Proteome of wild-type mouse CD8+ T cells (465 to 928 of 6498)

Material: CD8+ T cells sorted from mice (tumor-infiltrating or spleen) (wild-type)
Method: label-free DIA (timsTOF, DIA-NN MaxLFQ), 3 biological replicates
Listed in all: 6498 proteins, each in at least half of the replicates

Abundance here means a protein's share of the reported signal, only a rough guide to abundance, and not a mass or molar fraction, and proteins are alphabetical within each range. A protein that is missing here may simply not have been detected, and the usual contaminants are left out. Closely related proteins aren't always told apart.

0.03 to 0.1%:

| gene | protein |
| --- | --- |
| Acadl | Long-chain specific acyl-CoA dehydrogenase, mitochondrial |
| Acin1 | Apoptotic chromatin condensation inducer in the nucleus |
| Actl6a | Actin-like protein 6A |
| Acyp1 | Acylphosphatase-1 |
| Add1 | Alpha-adducin |
| Adh5 | Alcohol dehydrogenase class-3 |
| Adsl | Adenylosuccinate lyase |
| Anp32e | Acidic leucine-rich nuclear phosphoprotein 32 family member E |
| Api5 | Apoptosis inhibitor 5 |
| Arf5 | ADP-ribosylation factor 5 |
| Arid1a | AT-rich interactive domain-containing protein 1A |
| Atp1a1 | Sodium/potassium-transporting ATPase subunit alpha-1 |
| Atp1b3 | Sodium/potassium-transporting ATPase subunit beta-3 |
| Atp5f1d | ATP synthase F(1) complex subunit delta, mitochondrial |
| Atp5mg | ATP synthase F(0) complex subunit g, mitochondrial |
| Atp5mk | ATP synthase F(0) complex subunit k, mitochondrial |
| Atp5pd | ATP synthase peripheral stalk subunit d, mitochondrial |
| Atp6v0c | V-type proton ATPase 16 kDa proteolipid subunit c |
| B4galnt1 | Beta-1,4 N-acetylgalactosaminyltransferase 1 |
| Bdh1 | D-beta-hydroxybutyrate dehydrogenase, mitochondrial |
| Brix1 | Ribosome biogenesis protein BRX1 homolog |
| Brox | BRO1 domain-containing protein BROX |
| Btf3 | Transcription factor BTF3 |
| Bub3 | Mitotic checkpoint protein BUB3 |
| Bzw2 | eIF5-mimic protein 1 |
| Calm1/Calm2/Calm3 | Calmodulin-1 |
| Cand1 | Cullin-associated NEDD8-dissociated protein 1 |
| Capn1 | Calpain-1 catalytic subunit |
| Capns1 | Calpain small subunit 1 |
| Cast | Calpastatin |
| Ccnh | Cyclin-H |
| Cdc37 | Hsp90 co-chaperone Cdc37 |
| Chmp4b | Charged multivesicular body protein 4b |
| Cisd2 | CDGSH iron-sulfur domain-containing protein 2 |
| Cmas | N-acylneuraminate cytidylyltransferase |
| Cmpk1 | UMP-CMP kinase |
| Cndp2 | Cytosolic non-specific dipeptidase |
| Cpne1 | Copine-1 |
| Csk | Tyrosine-protein kinase CSK |
| Ctsd | Cathepsin D |
| Ctss | Cathepsin S |
| Cyc1 | Cytochrome c1, heme protein, mitochondrial |
| Dars1 | Aspartate--tRNA ligase, cytoplasmic |
| Ddost | Dolichyl-diphosphooligosaccharide--protein glycosyltransferase 48 kDa subunit |
| Ddt | D-dopachrome decarboxylase |
| Ddx3x | ATP-dependent RNA helicase DDX3X |
| Ddx6 | Probable ATP-dependent RNA helicase DDX6 |
| Dlat | Dihydrolipoyllysine-residue acetyltransferase component of pyruvate dehydrogenase complex, mitochondrial |
| Dld | Dihydrolipoyl dehydrogenase, mitochondrial |
| Dlst | Dihydrolipoyllysine-residue succinyltransferase component of 2-oxoglutarate dehydrogenase complex, mitochondrial |
| Dnaja1 | DnaJ homolog subfamily A member 1 |
| Dnm2 | Dynamin-2 |
| Dpp3 | Dipeptidyl peptidase 3 |
| Eftud2 | 116 kDa U5 small nuclear ribonucleoprotein component |
| Eif2s1 | Eukaryotic translation initiation factor 2 subunit 1 |
| Eif3a | Eukaryotic translation initiation factor 3 subunit A |
| Eif3b | Eukaryotic translation initiation factor 3 subunit B |
| Eif3f | Eukaryotic translation initiation factor 3 subunit F |
| Eif3l | Eukaryotic translation initiation factor 3 subunit L |
| Eif5 | Eukaryotic translation initiation factor 5 |
| Eif6 | Eukaryotic translation initiation factor 6 |
| Elmo1 | Engulfment and cell motility protein 1 |
| Erap1 | Endoplasmic reticulum aminopeptidase 1 |
| Esd | S-formylglutathione hydrolase |
| Etf1 | Eukaryotic peptide chain release factor subunit 1 |
| Etfb | Electron transfer flavoprotein subunit beta |
| Fasn | Fatty acid synthase |
| Fh | Fumarate hydratase, mitochondrial |
| Fkbp4 | Peptidyl-prolyl cis-trans isomerase FKBP4 |
| Fmnl1 | Formin-like protein 1 |
| Gatd3 | Glutamine amidotransferase-like class 1 domain-containing protein 3, mitochondrial |
| Gimap7 | GTPase, IMAP family member 7 |
| Glipr2 | Golgi-associated plant pathogenesis-related protein 1 |
| Glo1 | Lactoylglutathione lyase |
| Gmfb | Glia maturation factor beta |
| Gnai3 | Guanine nucleotide-binding protein G(i) subunit alpha-3 |
| Got1 | Aspartate aminotransferase, cytoplasmic |
| Grb2 | Growth factor receptor-bound protein 2 |
| Gsn | Gelsolin |
| H2-Q7/H2-Q9 | H-2 class I histocompatibility antigen, Q7 alpha chain |
| Hcfc1 | Host cell factor 1 |
| Hmgn2 | Non-histone chromosomal protein HMG-17 |
| Hnrnph2 | Heterogeneous nuclear ribonucleoprotein H2 |
| Hnrnpll | Heterogeneous nuclear ribonucleoprotein L-like |
| Hnrnpul1 | Heterogeneous nuclear ribonucleoprotein U-like protein 1 |
| Hpcal1 | Hippocalcin-like protein 1 |
| Hprt1 | Hypoxanthine-guanine phosphoribosyltransferase |
| Hsd11b1 | 11-beta-hydroxysteroid dehydrogenase 1 |
| Hsph1 | Heat shock protein 105 kDa |
| Idh2 | Isocitrate dehydrogenase [NADP], mitochondrial |
| Ighm | Immunoglobulin heavy constant mu |
| Ilf2 | Interleukin enhancer-binding factor 2 |
| Ilf3 | Interleukin enhancer-binding factor 3 |
| Impa1 | Inositol monophosphatase 1 |
| Khdrbs1 | KH domain-containing, RNA-binding, signal transduction-associated protein 1 |
| Lgals9 | Galectin-9 |
| Lmnb2 | Lamin-B2 |
| Lrrc59 | Leucine-rich repeat-containing protein 59 |
| Lsm6 | U6 snRNA-associated Sm-like protein LSm6 |
| Lsm8 | U6 snRNA-associated Sm-like protein LSm8 |
| Luc7l2 | Putative RNA-binding protein Luc7-like 2 |
| Magoh/Magohb | Protein mago nashi homolog |
| Map4 | Microtubule-associated protein 4 |
| Mapk1 | Mitogen-activated protein kinase 1 |
| Mat2a | S-adenosylmethionine synthase isoform type-2 |
| Me2 | NAD-dependent malic enzyme, mitochondrial |
| Mecp2 | Methyl-CpG-binding protein 2 |
| Mif | Macrophage migration inhibitory factor |
| Mlec | Malectin |
| Mri1 | Methylthioribose-1-phosphate isomerase |
| Mta2 | Metastasis-associated protein MTA2 |
| Mtarc2 | Mitochondrial amidoxime reducing component 2 |
| Mthfd1 | C-1-tetrahydrofolate synthase, cytoplasmic |
| Mthfd1l | Monofunctional C1-tetrahydrofolate synthase, mitochondrial |
| Myo1g | Unconventional myosin-Ig |
| Nap1l1 | Nucleosome assembly protein 1-like 1 |
| Ndufa13 | NADH dehydrogenase [ubiquinone] 1 alpha subcomplex subunit 13 |
| Ndufs3 | NADH dehydrogenase [ubiquinone] iron-sulfur protein 3, mitochondrial |
| Ndufs7 | NADH dehydrogenase [ubiquinone] iron-sulfur protein 7, mitochondrial |
| Ndufs8 | NADH dehydrogenase [ubiquinone] iron-sulfur protein 8, mitochondrial |
| Nme1 | Nucleoside diphosphate kinase A |
| Nol8 | Nucleolar protein 8 |
| Nop2 | 28S rRNA (cytosine-C(5))-methyltransferase |
| Numa1 | Nuclear mitotic apparatus protein 1 |
| Nup210 | Nuclear pore membrane glycoprotein 210 |
| Nup93 | Nuclear pore complex protein Nup93 |
| Ogdh | 2-oxoglutarate dehydrogenase complex component E1 |
| Oxct1 | Succinyl-CoA:3-ketoacid coenzyme A transferase 1, mitochondrial |
| Pabpn1 | Polyadenylate-binding protein 2 |
| Pafah1b1 | Platelet-activating factor acetylhydrolase IB subunit beta |
| Pak2 | Serine/threonine-protein kinase PAK 2 |
| Pcmt1 | Protein-L-isoaspartate(D-aspartate) O-methyltransferase |
| Pdcd4 | Programmed cell death protein 4 |
| Pdcd6 | Programmed cell death protein 6 |
| Pdha1 | Pyruvate dehydrogenase E1 component subunit alpha, somatic form, mitochondrial |
| Pgd | 6-phosphogluconate dehydrogenase, decarboxylating |
| Phpt1 | 14 kDa phosphohistidine phosphatase |
| Pitpna | Phosphatidylinositol transfer protein alpha isoform |
| Plaa | Phospholipase A-2-activating protein |
| Plcb2 | 1-phosphatidylinositol 4,5-bisphosphate phosphodiesterase beta-2 |
| Pnp | Purine nucleoside phosphorylase |
| Ppil1 | Peptidyl-prolyl cis-trans isomerase-like 1 |
| Ppm1g | Protein phosphatase 1G |
| Ppp1ca | Serine/threonine-protein phosphatase PP1-alpha catalytic subunit |
| Ppp2cb/Ppp2ca | Serine/threonine-protein phosphatase 2A catalytic subunit beta isoform |
| Prdx3 | Thioredoxin-dependent peroxide reductase, mitochondrial |
| Prkar1a | cAMP-dependent protein kinase type I-alpha regulatory subunit |
| Prkcsh | Glucosidase 2 subunit beta |
| Prmt1 | Protein arginine N-methyltransferase 1 |
| Prpf4 | U4/U6 small nuclear ribonucleoprotein Prp4 |
| Prpf8 | Pre-mRNA-processing-splicing factor 8 |
| Prps2 | Ribose-phosphate pyrophosphokinase 2 |
| Prpsap1 | Phosphoribosyl pyrophosphate synthase-associated protein 1 |
| Psma5 | Proteasome subunit alpha type-5 |
| Psma7 | Proteasome subunit alpha type-7 |
| Psmd11 | 26S proteasome non-ATPase regulatory subunit 11 |
| Psmd2 | 26S proteasome non-ATPase regulatory subunit 2 |
| Psmd3 | 26S proteasome non-ATPase regulatory subunit 3 |
| Ptbp3 | Polypyrimidine tract-binding protein 3 |
| Ptges3 | Prostaglandin E synthase 3 |
| Puf60 | Poly(U)-binding-splicing factor PUF60 |
| Pym1 | Partner of Y14 and mago |
| Q6PIU9 | Uncharacterized protein FLJ45252 homolog |
| Qdpr | Dihydropteridine reductase |
| Rab8a | Ras-related protein Rab-8A |
| Ranbp1 | Ran-specific GTPase-activating protein |
| Rangap1 | Ran GTPase-activating protein 1 |
| Rars1 | Arginine--tRNA ligase, cytoplasmic |
| Rassf2 | Ras association domain-containing protein 2 |
| Rbbp7 | Histone-binding protein RBBP7 |
| Rbm14 | RNA-binding protein 14 |
| Rbm8a | RNA-binding protein 8A |
| Rcc1 | Regulator of chromosome condensation |
| Rdh14 | Retinol dehydrogenase 14 |
| Rpl18 | Large ribosomal subunit protein eL18 |
| Rpl22l1 | Ribosomal protein eL22-like 1 |
| Rpl24 | Large ribosomal subunit protein eL24 |
| Rpl32 | Large ribosomal subunit protein eL32 |
| Rpn1 | Dolichyl-diphosphooligosaccharide--protein glycosyltransferase subunit 1 |
| Rpn2 | Dolichyl-diphosphooligosaccharide--protein glycosyltransferase subunit 2 |
| Rprd1b | Regulation of nuclear pre-mRNA domain-containing protein 1B |
| Rps23 | Small ribosomal subunit protein uS12 |
| Rps6ka3 | Ribosomal protein S6 kinase alpha-3 |
| Ruvbl2 | RuvB-like 2 |
| Sars1 | Serine--tRNA ligase, cytoplasmic |
| Sdha | Succinate dehydrogenase [ubiquinone] flavoprotein subunit, mitochondrial |
| Sdhb | Succinate dehydrogenase [ubiquinone] iron-sulfur subunit, mitochondrial |
| Sec61b | Protein transport protein Sec61 subunit beta |
| Sephs1 | Selenide, water dikinase 1 |
| Sfxn3 | Sideroflexin-3 |
| Slc25a12 | Electrogenic aspartate/glutamate antiporter SLC25A12, mitochondrial |
| Slmap | Sarcolemmal membrane-associated protein |
| Smap | Small acidic protein |
| Snrnp200 | U5 small nuclear ribonucleoprotein 200 kDa helicase |
| Snrnp70 | U1 small nuclear ribonucleoprotein 70 kDa |
| Snrpa | U1 small nuclear ribonucleoprotein A |
| Snrpa1 | U2 small nuclear ribonucleoprotein A' |
| Snrpb2 | U2 small nuclear ribonucleoprotein B'' |
| Snrpg | Small nuclear ribonucleoprotein G |
| Sp110 | Sp110 nuclear body protein |
| Spcs1 | Signal peptidase complex subunit 1 |
| Spr | Sepiapterin reductase |
| Sptan1 | Spectrin alpha chain, non-erythrocytic 1 |
| Sptbn1 | Spectrin beta chain, non-erythrocytic 1 |
| Srrt | Serrate RNA effector molecule homolog |
| Srsf5 | Serine/arginine-rich splicing factor 5 |
| Srsf6 | Serine/arginine-rich splicing factor 6 |
| Ssbp1 | Single-stranded DNA-binding protein, mitochondrial |
| Ssrp1 | FACT complex subunit SSRP1 |
| Stk24 | Serine/threonine-protein kinase 24 |
| Supt16h | FACT complex subunit SPT16 |
| Tap2 | Antigen peptide transporter 2 |
| Tcp1 | T-complex protein 1 subunit alpha |
| Tgtp2/Tgtp1 | T-cell-specific guanine nucleotide triphosphate-binding protein 2 |
| Thrap3 | Thyroid hormone receptor-associated protein 3 |
| Tmed9 | Transmembrane emp24 domain-containing protein 9 |
| Tmem43 | Transmembrane protein 43 |
| Tmx3 | Protein disulfide-isomerase TMX3 |
| Tnpo1 | Transportin-1 |
| Top1 | DNA topoisomerase 1 |
| Trio | Triple functional domain protein |
| Tubb4a | Tubulin beta-4A chain |
| Ube3b | Ubiquitin-protein ligase E3B |
| Uggt1 | UDP-glucose:glycoprotein glucosyltransferase 1 |
| Uqcr10 | Cytochrome b-c1 complex subunit 9 |
| Usp25 | Ubiquitin carboxyl-terminal hydrolase 25 |
| Usp5 | Ubiquitin carboxyl-terminal hydrolase 5 |
| Vars1 | Valine--tRNA ligase |
| Vrk1 | Serine/threonine-protein kinase VRK1 |
| Vrk3 | Serine/threonine-protein kinase VRK3 |
| Was | Actin nucleation-promoting factor WAS |
| Wipf2 | WAS/WASL-interacting protein family member 2 |
| Xrn2 | 5'-3' exoribonuclease 2 |

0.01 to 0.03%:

| gene | protein |
| --- | --- |
| Abcb8 | Mitochondrial potassium channel ATP-binding subunit |
| Acadm | Medium-chain specific acyl-CoA dehydrogenase, mitochondrial |
| Acads | Short-chain specific acyl-CoA dehydrogenase, mitochondrial |
| Acot2 | Acyl-coenzyme A thioesterase 2, mitochondrial |
| Acsf2 | Medium-chain acyl-CoA ligase ACSF2, mitochondrial |
| Add3 | Gamma-adducin |
| Adk | Adenosine kinase |
| Adrm1 | Proteasomal ubiquitin receptor ADRM1 |
| Adss2 | Adenylosuccinate synthetase isozyme 2 |
| Ahsa1 | Activator of 90 kDa heat shock protein ATPase homolog 1 |
| Aimp2 | Aminoacyl tRNA synthase complex-interacting multifunctional protein 2 |
| Aip | AH receptor-interacting protein |
| Ak2 | Adenylate kinase 2, mitochondrial |
| Akr1a1 | Aldo-keto reductase family 1 member A1 |
| Aldh6a1 | Methylmalonate-semialdehyde/malonate-semialdehyde dehydrogenase [acylating], mitochondrial |
| Aldh9a1 | 4-trimethylaminobutyraldehyde dehydrogenase |
| Anxa2 | Annexin A2 |
| Anxa7 | Annexin A7 |
| Apbb1ip | Amyloid beta A4 precursor protein-binding family B member 1-interacting protein |
| Apool | MICOS complex subunit Mic27 |
| Aprt | Adenine phosphoribosyltransferase |
| Arf6 | ADP-ribosylation factor 6 |
| Arhgap25 | Rho GTPase-activating protein 25 |
| Arpc5l | Actin-related protein 2/3 complex subunit 5-like protein |
| Asrgl1 | Isoaspartyl peptidase/L-asparaginase |
| Atp2a3 | Sarcoplasmic/endoplasmic reticulum calcium ATPase 3 |
| Atp5me | ATP synthase F(0) complex subunit e, mitochondrial |
| Blmh | Bleomycin hydrolase |
| Bnip1 | Vesicle transport protein SEC20 |
| Ca1 | Carbonic anhydrase 1 |
| Cacybp | Calcyclin-binding protein |
| Cbfb | Core-binding factor subunit beta |
| Cd247 | T-cell surface glycoprotein CD3 zeta chain |
| Cd47 | Leukocyte surface antigen CD47 |
| Cdc42se2 | CDC42 small effector protein 2 |
| Cept1 | Choline/ethanolaminephosphotransferase 1 |
| Cfap210 | Cilia- and flagella- associated protein 210 |
| Chchd3 | MICOS complex subunit Mic19 |
| Chd4 | Chromodomain-helicase-DNA-binding protein 4 |
| Chordc1 | Cysteine and histidine-rich domain-containing protein 1 |
| Clns1a | Methylosome subunit pICln |
| Cnp | 2',3'-cyclic-nucleotide 3'-phosphodiesterase |
| Copa | Coatomer subunit alpha |
| Copb1 | Coatomer subunit beta |
| Coro1c | Coronin-1C |
| Coro7 | Coronin-7 |
| Creb1 | Cyclic AMP-responsive element-binding protein 1 |
| Crlf3 | Cytokine receptor-like factor 3 |
| Cse1l | Exportin-2 |
| Csrp1 | Cysteine and glycine-rich protein 1 |
| Ctnnbl1 | Beta-catenin-like protein 1 |
| Cyb5r3 | NADH-cytochrome b5 reductase 3 |
| Cycs | Cytochrome c, somatic |
| Cyfip2 | Cytoplasmic FMR1-interacting protein 2 |
| Ddb1 | DNA damage-binding protein 1 |
| Ddx39a | ATP-dependent RNA helicase DDX39A |
| Ddx47 | Probable ATP-dependent RNA helicase DDX47 |
| Dffa | DNA fragmentation factor subunit alpha |
| Dnaja2 | DnaJ homolog subfamily A member 2 |
| Dnajc8 | DnaJ homolog subfamily C member 8 |
| Dpp4 | Dipeptidyl peptidase 4 |
| Dync1h1 | Cytoplasmic dynein 1 heavy chain 1 |
| Echs1 | Enoyl-CoA hydratase, mitochondrial |
| Eci1 | Enoyl-CoA delta isomerase 1, mitochondrial |
| Efhd2 | EF-hand domain-containing protein D2 |
| Ehd3 | EH domain-containing protein 3 |
| Eif3d | Eukaryotic translation initiation factor 3 subunit D |
| Eif3e | Eukaryotic translation initiation factor 3 subunit E |
| Eif3h | Eukaryotic translation initiation factor 3 subunit H |
| Eif3i | Eukaryotic translation initiation factor 3 subunit I |
| Eif3j1/Eif3j2 | Eukaryotic translation initiation factor 3 subunit J-A |
| Eif3m | Eukaryotic translation initiation factor 3 subunit M |
| Eprs1 | Bifunctional glutamate/proline--tRNA ligase |
| Epsti1 | Epithelial-stromal interaction protein 1 |
| Fam107b | Protein FAM107B |
| Fen1 | Flap endonuclease 1 |
| Fhip2a | FHF complex subunit HOOK interacting protein 2A |
| Frg1 | Protein FRG1 |
| Fyb1 | FYN-binding protein 1 |
| G3bp1 | Ras GTPase-activating protein-binding protein 1 |
| Galk2 | N-acetylgalactosamine kinase |
| Ganab | Neutral alpha-glucosidase AB |
| Gbp2 | Guanylate-binding protein 2 |
| Gbp7 | Guanylate-binding protein 7 |
| Glod4 | Glyoxalase domain-containing protein 4 |
| Gls | Glutaminase kidney isoform, mitochondrial |
| Glyr1 | Cytokine-like nuclear factor N-PAC |
| Gm2a | Ganglioside GM2 activator |
| Gmps | GMP synthase [glutamine-hydrolyzing] |
| Gpx1 | Glutathione peroxidase 1 |
| Gsr | Glutathione reductase, mitochondrial |
| Hars1 | Histidine--tRNA ligase, cytoplasmic |
| Hba | Hemoglobin subunit alpha |
| Hdhd5 | Haloacid dehalogenase-like hydrolase domain-containing 5 |
| Hexb | Beta-hexosaminidase subunit beta |
| Hk1 | Hexokinase-1 |
| Hm13 | Signal peptide peptidase |
| Hyou1 | Hypoxia up-regulated protein 1 |
| Ide | Insulin-degrading enzyme |
| Idh3b | Isocitrate dehydrogenase [NAD] subunit, mitochondrial |
| Idh3g | Isocitrate dehydrogenase [NAD] subunit gamma 1, mitochondrial |
| Ikzf1 | DNA-binding protein Ikaros |
| Ikzf3 | Zinc finger protein Aiolos |
| Inpp1 | Inositol polyphosphate 1-phosphatase |
| Itgal | Integrin alpha-L |
| Ivd | Isovaleryl-CoA dehydrogenase, mitochondrial |
| Kpna3 | Importin subunit alpha-4 |
| Ldhb | L-lactate dehydrogenase B chain |
| Limd2 | LIM domain-containing protein 2 |
| Lnpep | Leucyl-cystinyl aminopeptidase |
| Map2k1 | Dual specificity mitogen-activated protein kinase kinase 1 |
| Mapre1 | Microtubule-associated protein RP/EB family member 1 |
| Mtap | S-methyl-5'-thioadenosine phosphorylase |
| Myg1 | MYG1 exonuclease |
| Ndufa6 | NADH dehydrogenase [ubiquinone] 1 alpha subcomplex subunit 6 |
| Ndufa8 | NADH dehydrogenase [ubiquinone] 1 alpha subcomplex subunit 8 |
| Ndufs1 | NADH-ubiquinone oxidoreductase 75 kDa subunit, mitochondrial |
| Ndufs2 | NADH dehydrogenase [ubiquinone] iron-sulfur protein 2, mitochondrial |
| Ndufv1 | NADH dehydrogenase [ubiquinone] flavoprotein 1, mitochondrial |
| Nkapd1 | NKAP domain containing 1 |
| Nudc | Nuclear migration protein nudC |
| Nudt21 | Cleavage and polyadenylation specificity factor subunit 5 |
| Nup153 | Nuclear pore complex protein Nup153 |
| Ola1 | Obg-like ATPase 1 |
| Paics | Bifunctional phosphoribosylaminoimidazole carboxylase/phosphoribosylaminoimidazole succinocarboxamide synthetase |
| Pcna | Proliferating cell nuclear antigen |
| Pdcd10 | Programmed cell death protein 10 |
| Pdia4 | Protein disulfide-isomerase A4 |
| Pdia6 | Protein disulfide-isomerase A6 |
| Pds5a | Sister chromatid cohesion protein PDS5 homolog A |
| Pfas | Phosphoribosylformylglycinamidine synthase |
| Pip4k2a | Phosphatidylinositol 5-phosphate 4-kinase type-2 alpha |
| Pml | Protein PML |
| Pnkp | Bifunctional polynucleotide phosphatase/kinase |
| Pnn | Pinin |
| Pofut2 | GDP-fucose protein O-fucosyltransferase 2 |
| Ppa1 | Inorganic pyrophosphatase |
| Ppid | Peptidyl-prolyl cis-trans isomerase D |
| Prg2 | Bone marrow proteoglycan |
| Prkcb | Protein kinase C beta type |
| Prpf6 | Pre-mRNA-processing factor 6 |
| Prps1 | Ribose-phosphate pyrophosphokinase 1 |
| Prpsap2 | Phosphoribosyl pyrophosphate synthase-associated protein 2 |
| Psma3 | Proteasome subunit alpha type-3 |
| Psmb6 | Proteasome subunit beta type-6 |
| Psmc1 | 26S proteasome regulatory subunit 4 |
| Psmc3 | 26S proteasome regulatory subunit 6A |
| Psmc5 | 26S proteasome regulatory subunit 8 |
| Psmd12 | 26S proteasome non-ATPase regulatory subunit 12 |
| Psmd13 | 26S proteasome non-ATPase regulatory subunit 13 |
| Psmd5 | 26S proteasome non-ATPase regulatory subunit 5 |
| Psmd6 | 26S proteasome non-ATPase regulatory subunit 6 |
| Pspc1 | Paraspeckle component 1 |
| Ptpa | Serine/threonine-protein phosphatase 2A activator |
| Purb | Transcriptional regulator protein Pur-beta |
| Pycard | Apoptosis-associated speck-like protein containing a CARD |
| Pygb | Glycogen phosphorylase, brain form |
| Q9D937 | Uncharacterized protein C11orf98 homolog |
| Qars1 | Glutamine--tRNA ligase |
| QNG1 | Queuosine 5'-phosphate N-glycosylase/hydrolase |
| Rab10 | Ras-related protein Rab-10 |
| Rab1a | Ras-related protein Rab-1A |
| Rab21 | Ras-related protein Rab-21 |
| Rab2a | Ras-related protein Rab-2A |
| Rad23b | UV excision repair protein RAD23 homolog B |
| Rasal3 | RAS protein activator like-3 |
| Rbmxl1 | RNA binding motif protein, X-linked-like-1 |
| Rer1 | Protein RER1 |
| Rnmt | mRNA cap guanine-N(7) methyltransferase |
| Rnps1 | RNA-binding protein with serine-rich domain 1 |
| Rpa1 | Replication protein A 70 kDa DNA-binding subunit |
| Rpa2 | Replication protein A 32 kDa subunit |
| Rpl22 | Large ribosomal subunit protein eL22 |
| Rpl35 | Large ribosomal subunit protein uL29 |
| Rpl36a | Large ribosomal subunit protein eL42 |
| Rras2 | Ras-related protein R-Ras2 |
| S100a9 | Protein S100-A9 |
| Sap18 | Histone deacetylase complex subunit SAP18 |
| Sec22b | Vesicle-trafficking protein SEC22b |
| Selenoh | Selenoprotein H |
| Sf1 | Splicing factor 1 |
| Sf3a3 | Splicing factor 3A subunit 3 |
| Sf3b4 | Splicing factor 3B subunit 4 |
| Sf3b6 | Splicing factor 3B subunit 6 |
| Sh3bp1 | SH3 domain-binding protein 1 |
| Smarcc2 | SWI/SNF complex subunit SMARCC2 |
| Smc1a | Structural maintenance of chromosomes protein 1A |
| Smc3 | Structural maintenance of chromosomes protein 3 |
| Smchd1 | Structural maintenance of chromosomes flexible hinge domain-containing protein 1 |
| Smu1 | WD40 repeat-containing protein SMU1 |
| Snd1 | Staphylococcal nuclease domain-containing protein 1 |
| Snrnp40 | U5 small nuclear ribonucleoprotein 40 kDa protein |
| Snrpf | Small nuclear ribonucleoprotein F |
| Snw1 | SNW domain-containing protein 1 |
| Sod2 | Superoxide dismutase [Mn], mitochondrial |
| Spcs3 | Signal peptidase complex subunit 3 |
| Srm | Spermidine synthase |
| Srrm2 | Serine/arginine repetitive matrix protein 2 |
| Ssr1 | Translocon-associated protein subunit alpha |
| Ssr4 | Translocon-associated protein subunit delta |
| Stim1 | Stromal interaction molecule 1 |
| Sting1 | Stimulator of interferon genes protein |
| Stk10 | Serine/threonine-protein kinase 10 |
| Suclg1 | Succinate--CoA ligase [ADP/GDP-forming] subunit alpha, mitochondrial |
| Suclg2 | Succinate--CoA ligase [GDP-forming] subunit beta, mitochondrial |
| Supt5h | Transcription elongation factor SPT5 |
| Tap1 | Antigen peptide transporter 1 |
| Tdrp | Testis development-related protein |
| Tes | Testin |
| Themis | Protein THEMIS |
| Tmed10 | Transmembrane emp24 domain-containing protein 10 |
| Tmed5 | Transmembrane emp24 domain-containing protein 5 |
| Tmod3 | Tropomodulin-3 |
| Tomm34 | Mitochondrial import receptor subunit TOM34 |
| Tor1aip1 | Torsin-1A-interacting protein 1 |
| Tpm4 | Tropomyosin alpha-4 chain |
| Tpp1 | Tripeptidyl-peptidase 1 |
| Tpr | Nucleoprotein TPR |
| Tubg1 | Tubulin gamma-1 chain |
| Uba2 | SUMO-activating enzyme subunit 2 |
| Ube2d3 | Ubiquitin-conjugating enzyme E2 D3 |
| Ubxn2b | UBX domain-containing protein 2B |
| Vapa | Vesicle-associated membrane protein-associated protein A |
| Vav1 | Proto-oncogene vav |
| Wars1 | Tryptophan--tRNA ligase, cytoplasmic |
| Wdr5 | WD repeat-containing protein 5 |
| Wipf1 | WAS/WASL-interacting protein family member 1 |
| Xpc | DNA repair protein complementing XP-C cells homolog |
| Xpo1 | Exportin-1 |
| Zap70 | Tyrosine-protein kinase ZAP-70 |
| Zbp1 | Z-DNA-binding protein 1 |